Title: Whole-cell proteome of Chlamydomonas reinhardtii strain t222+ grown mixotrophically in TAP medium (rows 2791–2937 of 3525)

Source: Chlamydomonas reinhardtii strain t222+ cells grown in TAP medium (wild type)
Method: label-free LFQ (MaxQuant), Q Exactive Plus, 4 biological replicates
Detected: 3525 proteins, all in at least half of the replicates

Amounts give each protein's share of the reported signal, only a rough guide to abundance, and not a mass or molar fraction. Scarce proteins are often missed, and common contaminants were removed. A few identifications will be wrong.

2791. CHLRE_06g291850v5 – (1 of 2) PF13516 - Leucine Rich repeat (LRR_6)	9.4 ppm
2792. CHLRE_12g545177v5 – (1 of 2) K02838 - ribosome recycling factor (frr, MRRF, RRF)	9.4 ppm
2793. CGL152 – Conserved in the Green Lineage___(1 of 1) PTHR14859 - CALCOFLUOR WHITE HYPERSENSITIVE PROTEIN PRECURSOR	9.4 ppm
2794. CHLRE_02g076100v5 – (1 of 36) PTHR18937 - STRUCTURAL MAINTENANCE OF CHROMOSOMES SMC FAMILY MEMBER	9.4 ppm
2795. CHLRE_10g446900v5 – (1 of 1) K12862 - pleiotropic regulator 1 (PLRG1, PRL1, PRP46)	9.3 ppm
2796. CYN20-5 – Cyclophilin___(1 of 1) PF00160//PF04969 - Cyclophilin type peptidyl-prolyl cis-trans isomerase/CLD (Pro_isomerase) // CS domain (CS)	9.3 ppm
2797. ANK1 – //unknown protein//	9.3 ppm
2798. CHLRE_03g196850v5 – (1 of 1) K14549 - U3 small nucleolar RNA-associated protein 15 (UTP15)	9.3 ppm
2799. CHLRE_11g480060v5 – (1 of 1) K18327 - RNA exonuclease 4	9.3 ppm
2800. CPX2 – Coproporphyrinogen III oxidase___(1 of 1) PTHR10755//PTHR10755:SF3 - COPROPORPHYRINOGEN III OXIDASE, MITOCHONDRIAL // SUBFAMILY NOT NAMED	9.3 ppm
2801. HDA10 – Histone deacetylase___(1 of 1) PTHR10625//PTHR10625:SF119 - HISTONE DEACETYLASE // SUBFAMILY NOT NAMED	9.2 ppm
2802. CHLRE_07g313500v5 – //unknown protein//	9.2 ppm
2803. CHLRE_03g173900v5 – RING-type E3 ubiquitin transferase	9.2 ppm
2804. COG8 – Component of oligomeric golgi complex___(1 of 1) PTHR21311:SF0 - CONSERVED OLIGOMERIC GOLGI COMPLEX SUBUNIT 8	9.2 ppm
2805. CHLRE_07g357900v5 – (1 of 1) K08054 - calnexin (CANX)	9.2 ppm, detected in 3 of 4
2806. PUS9 – RNA pseudouridine synthase___(1 of 1) PTHR21600:SF11 - PSEUDOURIDINE SYNTHASE FAMILY PROTEIN	9.2 ppm
2807. CHLRE_02g092451v5 – //unknown protein//	9.2 ppm
2808. HSD1 – Homoserine dehydrogenase___(1 of 2) K12524 - bifunctional aspartokinase / homoserine dehydrogenase 1 (thrA)	9.2 ppm
2809. PDK1 – Putative pyruvate dehydrogenase kinase___(1 of 1) 2.7.11.4	9.2 ppm
2810. VAM1 – Endosomal R-SNARE protein, Vamp7/Nyv1-family (R.III)___(1 of 3) PTHR21136//PTHR21136:SF4 - SNARE PROTEINS // N-SYNAPTOBREVIN, ISOFORM J	9.2 ppm, detected in 3 of 4
2811. PRORP – Protein-only RNase P___(1 of 1) K18213 - proteinaceous RNase P (PRORP)	9.2 ppm
2812. CHLRE_01g013801v5 – tocopherol cyclase___(1 of 1) 5.5.1.24 - Tocopherol cyclase	9.2 ppm
2813. CHLRE_08g358900v5 – (1 of 3) 2.4.2.8 - Hypoxanthine phosphoribosyltransferase / Transphosphoribosidase	9.1 ppm
2814. CHLRE_08g365450v5 – //unknown protein//	9.1 ppm
2815. ERM4 – ERD4-related membrane protein___(1 of 12) PTHR13018//PTHR13018:SF5 - PROBABLE MEMBRANE PROTEIN DUF221-RELATED // PHOSPHATE METABOLISM PROTEIN 7	9.1 ppm
2816. CHLRE_10g443350v5 – Uncharacterized protein	9.1 ppm
2817. CHLRE_12g537671v5 – (1 of 1) PTHR10799//PTHR10799:SF677 - SWI/SNF-RELATED MATRIX-ASSOCIATED ACTIN-DEPENDENT REGULATOR OF CHROMATIN SUBFAMILY-RELATED // SUBFAMILY NOT NAMED	9.1 ppm
2818. CHLRE_10g442950v5 – (1 of 2) PF13483 - Beta-lactamase superfamily domain (Lactamase_B_3)	9.1 ppm
2819. CYN59 – Cyclophilin___(1 of 1) K12735 - peptidyl-prolyl cis-trans isomerase-like 4	9.1 ppm
2820. CHLRE_12g503950v5 – (1 of 10) PTHR10174 - RETINALDEHYDE BINDING PROTEIN-RELATED	9.1 ppm, detected in 3 of 4
2821. CHLRE_06g307100v5 – LysM domain-containing protein	9.1 ppm, detected in 3 of 4
2822. CHLRE_03g205800v5 – (1 of 1) KOG0294 - WD40 repeat-containing protein	9.1 ppm
2823. CHLRE_05g236050v5 – //unknown protein//	9 ppm
2824. CHLRE_07g348250v5 – (1 of 1) K14840 - nucleolar protein 53 (NOP53, GLTSCR2)	9 ppm
2825. CHLRE_09g401600v5 – DNA/RNA-binding protein Alba-like domain-containing protein	9 ppm, detected in 3 of 4
2826. DHC14 – Flagellar outer arm dynein heavy chain beta___(1 of 2) PTHR10676//PTHR10676:SF36 - DYNEIN HEAVY CHAIN FAMILY PROTEIN // SUBFAMILY NOT NAMED	9 ppm
2827. CHLREDRAFT_174358 – 1-acyl-sn-glycerol-3-phosphate acyltransferase CHLREDRAFT_174358	9 ppm
2828. CHLRE_07g338900v5 – (1 of 1) PTHR12072//PTHR12072:SF4 - CWF19, CELL CYCLE CONTROL PROTEIN // CWF19-LIKE PROTEIN 1	9 ppm
2829. CHLRE_02g081100v5 – (1 of 2) PF02893 - GRAM domain (GRAM)	9 ppm
2830. CHLRE_10g448950v5 – Exonuclease-Endonuclease-Phosphatase superfamily protein___(1 of 1) K18764 - nocturnin	9 ppm
2831. CHLRE_11g474950v5 – //unknown protein//	8.9 ppm
2832. CHLRE_11g475400v5 – (1 of 1) K11864 - BRCA1/BRCA2-containing complex subunit 3 (BRCC3)	8.9 ppm, detected in 2 of 4
2833. CHLRE_03g189450v5 – (1 of 2) PTHR22769:SF33 - NUCLEOSIDE DIPHOSPHATE-LINKED MOIETY X MOTIF 17	8.9 ppm
2834. ERG6 – 3-beta hydroxysteroid dehydrogenase/epimerase___(1 of 2) K07748 - sterol-4alpha-carboxylate 3-dehydrogenase (decarboxylating) (E1.1.1.170, NSDHL, ERG26)	8.9 ppm
2835. CHLRE_09g387300v5 – Pinin/SDK/MemA protein domain-containing protein	8.9 ppm, detected in 3 of 4
2836. ADK6 – Adenylate kinase___(1 of 1) PTHR23359//PTHR23359:SF94 - NUCLEOTIDE KINASE // ADENYLATE KINASE 1, MITOCHONDRIAL-RELATED	8.9 ppm
2837. HEL3 – DEAH box ATP-dependent RNA helicase___(1 of 1) K14805 - ATP-dependent RNA helicase DDX24/MAK5	8.8 ppm
2838. CHLRE_07g336050v5 – (1 of 1) PTHR34284//PTHR34284:SF1 - FAMILY NOT NAMED // FG-GAP REPEAT-CONTAINING PROTEIN	8.8 ppm
2839. CHLRE_12g540051v5 – (1 of 1) PTHR13281:SF0 - TRANSMEMBRANE PROTEIN 70, MITOCHONDRIAL	8.8 ppm, detected in 3 of 4
2840. CHLRE_12g540450v5 – //unknown protein//	8.8 ppm
2841. CHLRE_06g286000v5 – //unknown protein//	8.8 ppm, detected in 3 of 4
2842. CHLRE_16g674650v5 – (1 of 1) 3.5.1.59 - N-carbamoylsarcosine amidase / N-carbamoylsarcosine amidohydrolase	8.8 ppm
2843. CHLRE_17g718468v5 – (1 of 37) 3.4.24.38 - Gametolysin / Lysin	8.7 ppm
2844. FAP59 – Flagellar Associated Protein 59___(1 of 1) PTHR18962//PTHR18962:SF0 - FAMILY NOT NAMED // COILED-COIL DOMAIN-CONTAINING PROTEIN 39	8.7 ppm
2845. MNP2 – ATP-binding protein, MRP/NBP35 family___(1 of 3) PTHR23264 - NUCLEOTIDE-BINDING PROTEIN NBP35 YEAST -RELATED	8.6 ppm
2846. CHLRE_07g321850v5 – (1 of 1) PTHR13009//PTHR13009:SF5 - HEAT SHOCK PROTEIN 90 HSP90 CO-CHAPERONE AHA-1 // SUBFAMILY NOT NAMED	8.6 ppm, detected in 3 of 4
2847. CHLRE_06g304100v5 – (1 of 1) K17261 - adenylyl cyclase-associated protein (CAP1_2, SRV2)	8.6 ppm
2848. CHLRE_05g230600v5 – (1 of 1) PTHR22870//PTHR22870:SF193 - REGULATOR OF CHROMOSOME CONDENSATION // SUBFAMILY NOT NAMED	8.6 ppm
2849. CHLRE_12g498150v5 – (1 of 2) PTHR22847//PTHR22847:SF431 - WD40 REPEAT PROTEIN // SUBFAMILY NOT NAMED	8.6 ppm, detected in 3 of 4
2850. CYN16 – Cyclophilin___(1 of 9) KOG0879 - U-snRNP-associated cyclophilin type peptidyl-prolyl cis-trans isomerase	8.6 ppm, detected in 3 of 4
2851. PUS10 – RNA pseudouridine synthase___(1 of 1) 5.4.99.27 - tRNA pseudouridine(13) synthase / tRNA Psi(13) synthase	8.6 ppm, detected in 3 of 4
2852. CHLRE_10g423400v5 – (1 of 2) 1.3.1.89 - tRNA-dihydrouridine(47) synthase (NAD(P)(+)) / tRNA-dihydrouridine synthase 3	8.6 ppm
2853. CHLRE_01g034380v5 – //unknown protein//	8.6 ppm
2854. CGLD27 – Conserved in the Green Lineage and Diatoms___(1 of 1) PTHR34214:SF3 - GB	8.6 ppm
2855. CHLRE_09g412750v5 – (1 of 1) K06228 - fused (FU)	8.6 ppm, detected in 3 of 4
2856. CHLRE_09g390282v5 – (1 of 1) PTHR21433 - TRANSMEMBRANE PROTEIN INDUCED BY TUMOR NECROSIS FACTOR ALPHA	8.5 ppm
2857. NCP1 – NADPH--cytochrome P450 reductase-related protein___(1 of 1) 4.1.3.44 - tRNA 4-demethylwyosine synthase (AdoMet-dependent)	8.5 ppm, detected in 3 of 4
2858. CHLRE_01g069472v5 – (1 of 1) PTHR10890//PTHR10890:SF10 - CYSTEINYL-TRNA SYNTHETASE // CYSTEINE-TRNA LIGASE	8.5 ppm
2859. RFD2 – diaminohydroxyphosphoribosylaminopyrimidine deaminase___(1 of 1) PTHR11079//PTHR11079:SF76 - CYTOSINE DEAMINASE // SUBFAMILY NOT NAMED	8.5 ppm
2860. CHLRE_10g428678v5 – tRNA uridine 5-carboxymethylaminomethyl modification enzyme___(1 of 1) K03495 - tRNA uridine 5-carboxymethylaminomethyl modification enzyme (gidA, mnmG, MTO1)	8.5 ppm
2861. PDY2 – Proline dehydrogenase___(1 of 2) 1.5.5.2 - Proline dehydrogenase	8.5 ppm
2862. CHLRE_07g346350v5 – (1 of 2) PTHR10174:SF113 - RETINALDEHYDE-BINDING PROTEIN 1	8.5 ppm
2863. CHLRE_10g465850v5 – (1 of 1) K12572 - PAB-dependent poly(A)-specific ribonuclease subunit 3 (PAN3)	8.5 ppm
2864. CGL149 – Conserved in the Green Lineage___(1 of 1) KOG3306 - Predicted membrane protein	8.5 ppm
2865. CHLRE_14g611950v5 – //unknown protein//	8.5 ppm
2866. CHLRE_11g467541v5 – (1 of 3) PTHR13780//PTHR13780:SF49 - AMP-ACTIVATED PROTEIN KINASE, GAMMA REGULATORY SUBUNIT // SUBFAMILY NOT NAMED	8.5 ppm
2867. CHLRE_12g483500v5 – //unknown protein//	8.4 ppm
2868. CHLRE_09g393800v5 – //unknown protein//	8.4 ppm
2869. CHLRE_11g467500v5 – (1 of 1) PF05664 - Plant family of unknown function (DUF810) (DUF810)	8.4 ppm, detected in 3 of 4
2870. CHLRE_03g174300v5 – //unknown protein//	8.4 ppm
2871. CHLRE_07g341100v5 – //unknown protein//	8.4 ppm
2872. NAR1.3 – Formate/nitrite transporter___(1 of 6) PTHR30520//PTHR30520:SF0 - FORMATE TRANSPORTER-RELATED // FORMATE TRANSPORTER 1-RELATED	8.4 ppm
2873. CHLRE_06g298600v5 – (1 of 17) PTHR13244 - ZINC FINGER MYND DOMAIN CONTAINING PROTEIN 10	8.4 ppm
2874. CHLRE_06g309717v5 – (1 of 1) PTHR12735//PTHR12735:SF22 - BOLA-LIKE PROTEIN-RELATED // SUBFAMILY NOT NAMED	8.4 ppm
2875. CGL143 – Uncharacterized protein	8.4 ppm
2876. GLC1 – Glucosidase 1___(1 of 1) 3.2.1.106 - Mannosyl-oligosaccharide glucosidase / Processing A-glucosidase I	8.4 ppm
2877. CCB4 – conserved protein required for cytochrome b6 assembly___(1 of 2) PF11152 - Protein of unknown function (DUF2930) (DUF2930)	8.4 ppm
2878. CHLRE_12g554350v5 – //unknown protein//	8.4 ppm
2879. CHLRE_11g467688v5 – (1 of 1) 1.2.3.7 - Indole-3-acetaldehyde oxidase / Indoleacetaldehyde oxidase	8.3 ppm
2880. CHLRE_14g612000v5 – (1 of 1) K17545 - serine/threonine-protein kinase ULK4	8.3 ppm
2881. CHLRE_10g463300v5 – (1 of 1) PTHR31515//PTHR31515:SF0 - FAMILY NOT NAMED // TRANSMEMBRANE PROTEIN	8.3 ppm, detected in 3 of 4
2882. MPA5 – Metallophosphoesterase/metallo-dependent phosphatase___(1 of 18) 3.1.4.17 - 3,5-cyclic-nucleotide phosphodiesterase / Cyclic AMP phosphodiesterase	8.3 ppm, detected in 3 of 4
2883. PAN2 – Ketopantoate hydroxymethyltransferase___(1 of 1) 2.1.2.11 - 3-methyl-2-oxobutanoate hydroxymethyltransferase / Ketopantoate hydroxymethyltransferase	8.3 ppm, detected in 3 of 4
2884. ATG3 – Autophagy-related protein___(1 of 1) K08343 - ubiquitin-like-conjugating enzyme ATG3 (ATG3)	8.3 ppm
2885. CHLRE_09g414850v5 – (1 of 2) 5.4.99.9 - UDP-galactopyranose mutase	8.3 ppm, detected in 3 of 4
2886. ADH6 – Alcohol dehydrogenase___(1 of 1) PTHR11695:SF559 - GALACTITOL-1-PHOSPHATE 5-DEHYDROGENASE	8.3 ppm
2887. CHLRE_03g182350v5 – (1 of 1) K13176 - THO complex subunit 7 (THOC7)	8.2 ppm
2888. BLP1 – Bystin-like protein___(1 of 1) K14797 - essential nuclear protein 1 (ENP1, BYSL)	8.2 ppm
2889. CHLRE_03g170800v5 – (1 of 1) PTHR12231//PTHR12231:SF138 - CTX-RELATED TYPE I TRANSMEMBRANE PROTEIN // SUBFAMILY NOT NAMED	8.2 ppm, detected in 2 of 4
2890. FAP70 – Flagellar Associated Protein 70___(1 of 1) PTHR23083//PTHR23083:SF418 - TETRATRICOPEPTIDE REPEAT PROTEIN, TPR // SUBFAMILY NOT NAMED	8.2 ppm
2891. PTP3 – Protein tyrosine phosphatase___(1 of 1) KOG0791 - Protein tyrosine phosphatase, contains fn3 domain	8.2 ppm, detected in 3 of 4
2892. CHLRE_08g375084v5 – (1 of 1) K12822 - RNA-binding protein 25 (RBM25, S164)	8.2 ppm, detected in 3 of 4
2893. RAPTOR – Regulatory-associated protein of TOR___(1 of 1) K07204 - regulatory associated protein of mTOR (RAPTOR)	8.2 ppm
2894. CLPP2	8.2 ppm, detected in 3 of 4
2895. NAR1.5 – Nitrite transporter___(1 of 6) PTHR30520//PTHR30520:SF0 - FORMATE TRANSPORTER-RELATED // FORMATE TRANSPORTER 1-RELATED	8.2 ppm, detected in 3 of 4
2896. CHLRE_10g453350v5 – (1 of 1) PF00097//PF04536 - Zinc finger, C3HC4 type (RING finger) (zf-C3HC4) // TLP18.3, Psb32 and MOLO-1 founding proteins of phosphatase (TPM)	8.2 ppm
2897. CHLRE_10g455500v5 – Global Transcription factor___(1 of 2) PF00439//PF17035 - Bromodomain (Bromodomain) // Bromodomain extra-terminal - transcription regulation (BET)	8.1 ppm, detected in 3 of 4
2898. CHLRE_12g512300v5 – (1 of 1) 1.13.11.12//1.13.11.58 - Linoleate 13S-lipoxygenase / Lipoxidase // Linoleate 9S-lipoxygenase / Linoleate 9-lipoxygenase	8.1 ppm, detected in 3 of 4
2899. CHLRE_16g673281v5 – (1 of 1) K00477 - phytanoyl-CoA hydroxylase (PHYH)	8.1 ppm
2900. CHLRE_07g325450v5 – (1 of 1) KOG4650 - Predicted steroid reductase	8.1 ppm
2901. SELF – SelF/SelM homolog___(1 of 1) PTHR13077:SF6 - 15 KDA SELENOPROTEIN	8.1 ppm, detected in 3 of 4
2902. CHLRE_06g296200v5 – (1 of 3) PTHR24349//PTHR24349:SF121 - SERINE/THREONINE-PROTEIN KINASE // SUBFAMILY NOT NAMED	8.1 ppm
2903. DEG7 – Deg protease___(1 of 3) 3.4.21.108 - HtrA2 peptidase / Serine proteinase OMI	8.1 ppm
2904. CHLRE_11g482750v5 – (1 of 3) PTHR12363 - TRANSPORTIN 3 AND IMPORTIN 13	8.1 ppm, detected in 3 of 4
2905. CHLRE_12g530850v5 – //unknown protein//	8.1 ppm
2906. CHLRE_09g395362v5 – (1 of 5) 1.13.11.75 - All-trans-8-apo-beta-carotenal 15,15-oxygenase / 8-apo-beta-carotenal 15,15-oxygenase	8.1 ppm
2907. CHLRE_06g310450v5 – (1 of 1) K03124 - transcription initiation factor TFIIB (TFIIB, GTF2B, SUA7, tfb)	8.1 ppm
2908. CPL11 – translation factor___(1 of 1) PTHR17490//PTHR17490:SF7 - SUA5 // SUBFAMILY NOT NAMED	8 ppm
2909. CHLRE_12g496200v5 – Exportin-t___(1 of 1) K14288 - exportin-T (XPOT)	8 ppm
2910. CHLRE_07g334250v5 – (1 of 6) PTHR12197//PTHR12197:SF138 - SET AND MYND DOMAIN CONTAINING // SET AND MYND DOMAIN-CONTAINING PROTEIN DDB_G0292140	8 ppm
2911. FAP253 – Flagellar Associated Protein 253___(1 of 1) PTHR21074:SF0 - IQ AND UBIQUITIN-LIKE DOMAIN-CONTAINING PROTEIN	8 ppm, detected in 3 of 4
2912. PLAP2 – Plastid lipid associated protein___(1 of 16) PF04755 - PAP_fibrillin (PAP_fibrillin)	8 ppm, detected in 3 of 4
2913. CHLRE_09g389450v5 – (1 of 2) PF00076//PF04564 - RNA recognition motif. (a.k.a. RRM, RBD, or RNP domain) (RRM_1) // U-box domain (U-box)	8 ppm
2914. CHLRE_01g028500v5 – //unknown protein//	8 ppm, detected in 3 of 4
2915. CHLRE_14g632767v5 – (1 of 1) K01104 - protein-tyrosine phosphatase (E3.1.3.48)	8 ppm
2916. CHLRE_13g607550v5 – //unknown protein//	8 ppm, detected in 3 of 4
2917. CHLRE_17g745147v5 – //unknown protein//	8 ppm
2918. CHLRE_12g544600v5 – //unknown protein//	7.9 ppm, detected in 3 of 4
2919. CHLRE_02g095101v5 – (1 of 1) PTHR24012//PTHR24012:SF459 - FAMILY NOT NAMED // RNA-BINDING PROTEIN 4F	7.9 ppm, detected in 3 of 4
2920. CHLRE_02g103350v5 – (1 of 1) 3.5.1.99 - Fatty acid amide hydrolase / Oleamide hydrolase	7.9 ppm, detected in 3 of 4
2921. CHLRE_14g621300v5 – (1 of 1) PTHR12375//PTHR12375:SF18 - RNA-BINDING PROTEIN LUC7-RELATED // LUC7-LIKE PROTEIN 3	7.9 ppm
2922. PPR11 – PentratricoPeptide Repeat protein	7.9 ppm
2923. CHLRE_17g744897v5 – Uncharacterized protein	7.9 ppm, detected in 3 of 4
2924. CHLRE_01g010832v5 – (1 of 1) 3.4.22.16 - Cathepsin H / N-benzoylarginine-beta-naphthylamide hydrolase	7.9 ppm
2925. CHLRE_17g744997v5 – Uncharacterized protein	7.8 ppm
2926. CHLRE_13g585350v5 – (1 of 1) PTHR10681//PTHR10681:SF68 - THIOREDOXIN PEROXIDASE // SUBFAMILY NOT NAMED	7.8 ppm, detected in 3 of 4
2927. CHLRE_02g141500v5 – //unknown protein//	7.8 ppm, detected in 3 of 4
2928. CHLRE_03g179901v5 – //unknown protein//	7.8 ppm
2929. RRP4 – RNA binding component of exosome complex___(1 of 1) K03679 - exosome complex component RRP4 (RRP4, EXOSC2)	7.8 ppm
2930. CHLRE_06g281800v5 – (1 of 6) PF09353 - Domain of unknown function (DUF1995) (DUF1995)	7.8 ppm
2931. CGL123 – possible ribosomal protein___(1 of 1) PTHR33284//PTHR33284:SF1 - FAMILY NOT NAMED // RIBOSOMAL L25/TL5/CTC N-TERMINAL 5S RRNA BINDING DOMAIN-CONTAINING PROTEIN	7.8 ppm
2932. CHLRE_02g084650v5 – Importin N-terminal domain-containing protein	7.8 ppm, detected in 3 of 4
2933. CGL20 – Conserved in the Green Lineage	7.8 ppm
2934. SMP8 – U6 snRNA-associated Sm-like small nuclear riboprotein LSm3___(1 of 1) K12622 - U6 snRNA-associated Sm-like protein LSm3 (LSM3)	7.8 ppm
2935. CHLRE_13g607650v5 – (1 of 2) PTHR10891//PTHR10891:SF5 - EF-HAND CALCIUM-BINDING DOMAIN CONTAINING PROTEIN // SUBFAMILY NOT NAMED	7.8 ppm
2936. CHLRE_11g480800v5 – (1 of 1) K14773 - U3 small nucleolar RNA-associated protein 23 (UTP23)	7.8 ppm
2937. CHLRE_05g246950v5 – //unknown protein//	7.8 ppm, detected in 3 of 4